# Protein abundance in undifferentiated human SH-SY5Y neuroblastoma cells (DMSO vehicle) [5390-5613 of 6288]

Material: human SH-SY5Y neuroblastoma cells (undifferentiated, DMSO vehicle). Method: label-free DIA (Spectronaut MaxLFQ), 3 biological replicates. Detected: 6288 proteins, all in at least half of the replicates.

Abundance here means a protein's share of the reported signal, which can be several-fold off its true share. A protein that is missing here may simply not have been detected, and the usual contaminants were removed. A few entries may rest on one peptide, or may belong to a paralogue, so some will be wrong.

- TSC22D4 (TSC22 domain family protein 4) | 1.6 ppm
- POMK (Protein O-mannose kinase) | 1.6 ppm
- KCMF1 (E3 ubiquitin-protein ligase KCMF1) | 1.6 ppm
- CDC7 (Cell division cycle 7-related protein kinase) | 1.6 ppm
- VLDLR (Very low-density lipoprotein receptor) | 1.6 ppm
- STK33 (Serine/threonine-protein kinase 33) | 1.6 ppm
- ENGASE (Cytosolic endo-beta-N-acetylglucosaminidase) | 1.6 ppm
- ZNG1F/ZNG1C/ZNG1E (Zinc-regulated GTPase metalloprotein activator 1F) | 1.6 ppm
- SYNGR3 (Synaptogyrin-3) | 1.6 ppm
- RHBDD2 (Rhomboid domain-containing protein 2) | 1.6 ppm, seen in 2 of 3
- RNF25 (E3 ubiquitin-protein ligase RNF25) | 1.6 ppm, seen in 2 of 3
- F8A1 (40-kDa huntingtin-associated protein) | 1.6 ppm
- MRPL14 (Large ribosomal subunit protein uL14m) | 1.6 ppm
- IFT57 (Intraflagellar transport protein 57 homolog) | 1.6 ppm
- ERCC4 (DNA repair endonuclease XPF) | 1.6 ppm
- PRKACA (cAMP-dependent protein kinase catalytic subunit alpha) | 1.6 ppm
- MTCL3 (Microtubule cross-linking factor 3) | 1.6 ppm
- DDX28 (Probable ATP-dependent RNA helicase DDX28) | 1.6 ppm
- ARID3B (AT-rich interactive domain-containing protein 3B) | 1.6 ppm, seen in 2 of 3
- NKTR (NK-tumor recognition protein) | 1.6 ppm
- PTGS1 (Prostaglandin G/H synthase 1) | 1.6 ppm
- TTC38 (Tetratricopeptide repeat protein 38) | 1.6 ppm
- ERGIC2 (Endoplasmic reticulum-Golgi intermediate compartment protein 2) | 1.6 ppm
- RHOG (Rho-related GTP-binding protein RhoG) | 1.6 ppm
- BLOC1S2 (Biogenesis of lysosome-related organelles complex 1 subunit 2) | 1.6 ppm, seen in 2 of 3
- GCAT (2-amino-3-ketobutyrate coenzyme A ligase, mitochondrial) | 1.6 ppm
- ERCC6 (DNA excision repair protein ERCC-6) | 1.6 ppm
- GNB1L (Guanine nucleotide-binding protein subunit beta-like protein 1) | 1.6 ppm
- PRPF38B (Pre-mRNA-splicing factor 38B) | 1.6 ppm
- SYP (Synaptophysin) | 1.6 ppm, seen in 2 of 3
- TCF20 (Transcription factor 20) | 1.6 ppm, seen in 2 of 3
- SCG2 (Secretogranin-2) | 1.6 ppm
- FAM193B (Protein FAM193B) | 1.6 ppm, seen in 2 of 3
- FCSK (L-fucose kinase) | 1.6 ppm
- PPM1L (Protein phosphatase 1L) | 1.6 ppm
- POLR3E (DNA-directed RNA polymerase III subunit RPC5) | 1.6 ppm
- RALGPS2 (Ras-specific guanine nucleotide-releasing factor RalGPS2) | 1.5 ppm
- FIG4 (Polyphosphoinositide phosphatase) | 1.5 ppm
- SCAP (Sterol regulatory element-binding protein cleavage-activating protein) | 1.5 ppm
- RMND5A (E3 ubiquitin-protein transferase RMND5A) | 1.5 ppm
- HOOK2 (Protein Hook homolog 2) | 1.5 ppm
- SETD2 (Histone-lysine N-methyltransferase SETD2) | 1.5 ppm
- AGTPBP1 (Cytosolic carboxypeptidase 1) | 1.5 ppm
- TDRD7 (Tudor domain-containing protein 7) | 1.5 ppm
- CSNK1G3 (Casein kinase I isoform gamma-3) | 1.5 ppm
- SLC25A33 (Solute carrier family 25 member 33) | 1.5 ppm
- PAM (Peptidyl-glycine alpha-amidating monooxygenase) | 1.5 ppm
- EMSY (BRCA2-interacting transcriptional repressor EMSY) | 1.5 ppm
- IL1RAP (Interleukin-1 receptor accessory protein) | 1.5 ppm
- TRAPPC6B (Trafficking protein particle complex subunit 6B) | 1.5 ppm
- MRPS31 (Small ribosomal subunit protein mS31) | 1.5 ppm
- TXNDC15 (Thioredoxin domain-containing protein 15) | 1.5 ppm
- RUFY2 (RUN and FYVE domain-containing protein 2) | 1.5 ppm
- SELENOM (Selenoprotein M) | 1.5 ppm
- PEX11B (Peroxisomal membrane protein 11B) | 1.5 ppm
- DHRS13 (Dehydrogenase/reductase SDR family member 13) | 1.5 ppm
- APC (Adenomatous polyposis coli protein) | 1.5 ppm, seen in 2 of 3
- PHC3 (Polyhomeotic-like protein 3) | 1.5 ppm
- MTIF2 (Translation initiation factor IF-2, mitochondrial) | 1.5 ppm
- REEP4 (Receptor expression-enhancing protein 4) | 1.5 ppm
- USE1 (Vesicle transport protein USE1) | 1.5 ppm
- RAD51 (DNA repair protein RAD51 homolog 1) | 1.5 ppm
- WDR81 (WD repeat-containing protein 81) | 1.5 ppm
- NRDE2 (Nuclear exosome regulator NRDE2) | 1.5 ppm
- TRAF3 (TNF receptor-associated factor 3) | 1.5 ppm
- HOOK1 (Protein Hook homolog 1) | 1.5 ppm, seen in 2 of 3
- SLC25A19 (Mitochondrial thiamine pyrophosphate carrier) | 1.5 ppm
- PLCD1 (1-phosphatidylinositol 4,5-bisphosphate phosphodiesterase delta-1) | 1.5 ppm
- CSNK1G1 (Casein kinase I isoform gamma-1) | 1.5 ppm
- SEZ6L2 (Seizure 6-like protein 2) | 1.5 ppm, seen in 2 of 3
- CDK16 (Cyclin-dependent kinase 16) | 1.5 ppm
- MARS2 (Methionine--tRNA ligase, mitochondrial) | 1.5 ppm
- ESRRB (Steroid hormone receptor ERR2) | 1.5 ppm
- PRKCI (Protein kinase C iota type) | 1.5 ppm
- PPP1R11 (E3 ubiquitin-protein ligase PPP1R11) | 1.5 ppm
- RAB3A (Ras-related protein Rab-3A) | 1.5 ppm
- GON4L (GON-4-like protein) | 1.5 ppm
- NLRX1 (NLR family member X1) | 1.5 ppm
- KHNYN (Protein KHNYN) | 1.5 ppm
- TSEN2 (Isoform of Q8NCE0, tRNA-splicing endonuclease subunit Sen2) | 1.5 ppm
- ICE2 (Little elongation complex subunit 2) | 1.5 ppm, seen in 2 of 3
- BCS1L (Mitochondrial chaperone BCS1) | 1.5 ppm
- C19orf47 (Uncharacterized protein C19orf47) | 1.5 ppm, seen in 2 of 3
- IQSEC1 (IQ motif and SEC7 domain-containing protein 1) | 1.5 ppm
- VEZT (Vezatin) | 1.5 ppm
- INPP5F (Phosphatidylinositide phosphatase SAC2) | 1.5 ppm, seen in 2 of 3
- CC2D1B (Coiled-coil and C2 domain-containing protein 1B) | 1.5 ppm
- LZTR1 (Leucine-zipper-like transcriptional regulator 1) | 1.5 ppm, seen in 2 of 3
- MTX3 (Metaxin-3) | 1.4 ppm
- TPGS1 (Tubulin polyglutamylase complex subunit 1) | 1.4 ppm
- PHF8 (Histone lysine demethylase PHF8) | 1.4 ppm
- MYO1D (Unconventional myosin-Id) | 1.4 ppm, seen in 2 of 3
- CREG1 (Protein CREG1) | 1.4 ppm
- CLCN5 (H(+)/Cl(-) exchange transporter 5) | 1.4 ppm
- SMG9 (Nonsense-mediated mRNA decay factor SMG9) | 1.4 ppm
- PARL (Presenilin-associated rhomboid-like protein, mitochondrial) | 1.4 ppm
- JADE3 (Protein Jade-3) | 1.4 ppm
- DGLUCY (D-glutamate cyclase, mitochondrial) | 1.4 ppm
- SALL2 (Sal-like protein 2) | 1.4 ppm
- PVR (Poliovirus receptor) | 1.4 ppm
- RAD17 (Cell cycle checkpoint protein RAD17) | 1.4 ppm
- SMG5 (Nonsense-mediated mRNA decay factor SMG5) | 1.4 ppm
- AIFM2 (Ferroptosis suppressor protein 1) | 1.4 ppm
- TUBGCP5 (Gamma-tubulin complex component 5) | 1.4 ppm
- FGD4 (FYVE, RhoGEF and PH domain-containing protein 4) | 1.4 ppm, seen in 2 of 3
- ANAPC13 (Anaphase-promoting complex subunit 13) | 1.4 ppm
- ACTR5 (Actin-related protein 5) | 1.4 ppm
- GALNT13 (Polypeptide N-acetylgalactosaminyltransferase 13) | 1.4 ppm
- BORCS8 (BLOC-1-related complex subunit 8) | 1.4 ppm
- ISG20L2 (Interferon-stimulated 20 kDa exonuclease-like 2) | 1.4 ppm
- ARSA (Arylsulfatase A) | 1.4 ppm
- RASAL2 (Ras GTPase-activating protein nGAP) | 1.4 ppm
- CAND2 (Cullin-associated NEDD8-dissociated protein 2) | 1.4 ppm
- NLGN1 (Neuroligin-1) | 1.4 ppm
- C1orf21 (Uncharacterized protein C1orf21) | 1.4 ppm
- DMD (Dystrophin) | 1.4 ppm
- MRPL52 (Large ribosomal subunit protein mL52) | 1.4 ppm
- GGT7 (Glutathione hydrolase 7) | 1.4 ppm, seen in 2 of 3
- BACH1 (Transcription regulator protein BACH1) | 1.4 ppm, seen in 2 of 3
- ZNRF2 (E3 ubiquitin-protein ligase ZNRF2) | 1.4 ppm
- AP1S2 (Isoform of P56377, AP complex subunit sigma) | 1.4 ppm
- PCGF6 (Polycomb group RING finger protein 6) | 1.4 ppm
- CLK2 (Dual specificity protein kinase CLK2) | 1.4 ppm
- CYB5R4 (Cytochrome b5 reductase 4) | 1.4 ppm
- CAMK1D (Calcium/calmodulin-dependent protein kinase type 1D) | 1.4 ppm
- AKTIP (AKT-interacting protein) | 1.4 ppm
- REEP3 (Receptor expression-enhancing protein 3) | 1.4 ppm
- RAB33B (Ras-related protein Rab-33B) | 1.4 ppm
- CD320 (CD320 antigen) | 1.4 ppm, seen in 2 of 3
- GNAZ (Guanine nucleotide-binding protein G(z) subunit alpha) | 1.4 ppm
- SELENOT (Thioredoxin reductase-like selenoprotein T) | 1.4 ppm
- MTARC1 (Mitochondrial amidoxime-reducing component 1) | 1.4 ppm, seen in 2 of 3
- HMOX1 (Heme oxygenase 1) | 1.4 ppm
- MSANTD4 (Myb/SANT-like DNA-binding domain-containing protein 4) | 1.4 ppm
- CFAP410 (Cilia- and flagella-associated protein 410) | 1.4 ppm
- KDM2B (Lysine-specific demethylase 2B) | 1.4 ppm
- TMEM51 (Transmembrane protein 51) | 1.4 ppm
- FECH (Ferrochelatase, mitochondrial) | 1.4 ppm
- KANSL3 (KAT8 regulatory NSL complex subunit 3) | 1.4 ppm
- KAT6A (Histone acetyltransferase KAT6A) | 1.4 ppm
- BSCL2 (Isoform of Q96G97, Seipin) | 1.4 ppm, seen in 2 of 3
- RYBP (RING1 and YY1-binding protein) | 1.4 ppm
- NAP1L5 (Nucleosome assembly protein 1-like 5) | 1.4 ppm
- PYGO2 (Pygopus homolog 2) | 1.4 ppm, seen in 2 of 3
- SUPT20H (Transcription factor SPT20 homolog) | 1.4 ppm
- TOR3A (Torsin-3A) | 1.4 ppm, seen in 2 of 3
- ZNF239 (Zinc finger protein 239) | 1.4 ppm
- SLC25A46 (Mitochondrial outer membrane protein SLC25A46) | 1.4 ppm, seen in 2 of 3
- SGF29 (SAGA-associated factor 29) | 1.4 ppm
- WASF3 (Actin-binding protein WASF3) | 1.4 ppm
- ITGB1BP1 (Integrin beta-1-binding protein 1) | 1.3 ppm
- BLOC1S1 (Biogenesis of lysosome-related organelles complex 1 subunit 1) | 1.3 ppm
- ARRB2 (Beta-arrestin-2) | 1.3 ppm
- COA1 (Cytochrome c oxidase assembly factor 1 homolog) | 1.3 ppm, seen in 2 of 3
- MBLAC2 (Acyl-coenzyme A thioesterase MBLAC2) | 1.3 ppm
- NBEAL2 (Neurobeachin-like protein 2) | 1.3 ppm
- NPC1 (NPC intracellular cholesterol transporter 1) | 1.3 ppm
- SLC27A6 (Long-chain fatty acid transport protein 6) | 1.3 ppm
- RAB2B (Ras-related protein Rab-2B) | 1.3 ppm
- HEATR5B (HEAT repeat-containing protein 5B) | 1.3 ppm
- RPAP2 (Putative RNA polymerase II subunit B1 CTD phosphatase RPAP2) | 1.3 ppm
- ARG2 (Arginase-2, mitochondrial) | 1.3 ppm
- ZFAND6 (AN1-type zinc finger protein 6) | 1.3 ppm, seen in 2 of 3
- TMED3 (Transmembrane emp24 domain-containing protein 3) | 1.3 ppm
- UNC13D (Protein unc-13 homolog D) | 1.3 ppm
- MANBA (Beta-mannosidase) | 1.3 ppm
- AGGF1 (Angiogenic factor with G patch and FHA domains 1) | 1.3 ppm
- SERPINA10 (Protein Z-dependent protease inhibitor) | 1.3 ppm
- PARS2 (Probable proline--tRNA ligase, mitochondrial) | 1.3 ppm
- GDAP2 (Ganglioside-induced differentiation-associated protein 2) | 1.3 ppm, seen in 2 of 3
- TMEM19 (Transmembrane protein 19) | 1.3 ppm, seen in 2 of 3
- PTPRE (Receptor-type tyrosine-protein phosphatase epsilon) | 1.3 ppm
- ZMYM1 (Zinc finger MYM-type protein 1) | 1.3 ppm
- CCNL1 (Cyclin-L1) | 1.3 ppm
- JAK1 (Tyrosine-protein kinase JAK1) | 1.3 ppm
- TRIM5 (Tripartite motif-containing protein 5) | 1.3 ppm
- GALNT6 (Polypeptide N-acetylgalactosaminyltransferase 6) | 1.3 ppm
- TM7SF2 (Delta(14)-sterol reductase TM7SF2) | 1.3 ppm, seen in 2 of 3
- KIF26A (Kinesin-like protein KIF26A) | 1.3 ppm
- DCAF11 (DDB1- and CUL4-associated factor 11) | 1.3 ppm
- INPP5A (Inositol polyphosphate-5-phosphatase A) | 1.3 ppm
- AKR1C2/AKR1C1 (Aldo-keto reductase family 1 member C2) | 1.3 ppm
- STON1 (Stonin-1) | 1.3 ppm, seen in 2 of 3
- ADAT3 (Probable inactive tRNA-specific adenosine deaminase-like protein 3) | 1.3 ppm, seen in 2 of 3
- OBSL1 (Obscurin-like protein 1) | 1.3 ppm
- CYBRD1 (Plasma membrane ascorbate-dependent reductase CYBRD1) | 1.3 ppm
- ITM2C (Integral membrane protein 2C) | 1.3 ppm
- ACD (Isoform of Q96AP0, Adrenocortical dysplasia protein homolog) | 1.3 ppm, seen in 2 of 3
- SMUG1 (Single-strand selective monofunctional uracil DNA glycosylase) | 1.3 ppm
- PLCD4 (1-phosphatidylinositol 4,5-bisphosphate phosphodiesterase delta-4) | 1.3 ppm
- MEX3D (RNA-binding protein MEX3D) | 1.3 ppm, seen in 2 of 3
- NACAD (NAC-alpha domain-containing protein 1) | 1.3 ppm
- MAP7 (Ensconsin) | 1.3 ppm
- DCP1B (mRNA-decapping enzyme 1B) | 1.3 ppm, seen in 2 of 3
- NTHL1 (Endonuclease III-like protein 1) | 1.3 ppm
- CHSY1 (Chondroitin sulfate synthase 1) | 1.3 ppm, seen in 2 of 3
- SLC38A7 (Sodium-coupled neutral amino acid transporter 7) | 1.3 ppm
- BCKDHB (2-oxoisovalerate dehydrogenase subunit beta, mitochondrial) | 1.3 ppm
- ATP11A (Phospholipid-transporting ATPase IH) | 1.3 ppm
- TRPT1 (tRNA 2'-phosphotransferase 1) | 1.2 ppm
- DIRAS1 (GTP-binding protein Di-Ras1) | 1.2 ppm
- ZBTB9 (Zinc finger and BTB domain-containing protein 9) | 1.2 ppm, seen in 2 of 3
- CERS2 (Ceramide synthase 2) | 1.2 ppm
- FAM219A (Protein FAM219A) | 1.2 ppm
- GSTT1 (Glutathione S-transferase theta-1) | 1.2 ppm, seen in 2 of 3
- CALCOCO2 (Calcium-binding and coiled-coil domain-containing protein 2) | 1.2 ppm, seen in 2 of 3
- MSL3 (Isoform of Q8N5Y2, Male-specific lethal 3 homolog) | 1.2 ppm
- MTMR7 (Phosphatidylinositol-3-phosphate phosphatase MTMR7) | 1.2 ppm
- PCNT (Pericentrin) | 1.2 ppm
- GTPBP8 (GTP-binding protein 8) | 1.2 ppm
- SMPD1 (Sphingomyelin phosphodiesterase) | 1.2 ppm, seen in 2 of 3
- CNNM4 (Metal transporter CNNM4) | 1.2 ppm
- TBC1D16 (TBC1 domain family member 16) | 1.2 ppm
- GOSR1 (Golgi SNAP receptor complex member 1) | 1.2 ppm
- ASPM (Abnormal spindle-like microcephaly-associated protein) | 1.2 ppm
- IGSF1 (Immunoglobulin superfamily member 1) | 1.2 ppm
- EDNRA (Endothelin-1 receptor) | 1.2 ppm
- DCUN1D3 (DCN1-like protein 3) | 1.2 ppm
- NAT1 (Arylamine N-acetyltransferase 1) | 1.2 ppm
- TMEM68 (DGAT1/2-independent enzyme synthesizing storage lipids) | 1.2 ppm
- PIAS2 (E3 SUMO-protein ligase PIAS2) | 1.2 ppm
- AGAP1 (Arf-GAP with GTPase, ANK repeat and PH domain-containing protein 1) | 1.2 ppm
- ARHGEF6 (Rho guanine nucleotide exchange factor 6) | 1.2 ppm, seen in 2 of 3
- COX18 (Cytochrome c oxidase assembly protein COX18, mitochondrial) | 1.2 ppm, seen in 2 of 3